# Serine protease HtrA-like (SAOUHSC_01838) in Staphylococcus aureus

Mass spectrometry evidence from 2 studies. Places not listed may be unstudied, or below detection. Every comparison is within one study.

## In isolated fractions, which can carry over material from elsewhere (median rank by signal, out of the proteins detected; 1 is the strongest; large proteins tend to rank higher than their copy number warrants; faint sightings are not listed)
cultured cells, cell surface: #47 of 750 (1 study)

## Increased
Staphylococcus aureus NCTC 8325 cultures in exponential growth phase; 3.13 µM I16 vs DMSO, exponential phase: 3.6× (n=3)
Staphylococcus aureus NCTC 8325 cultures in stationary growth phase; 3.13 µM I16 vs DMSO, stationary phase: 2.6× (n=3)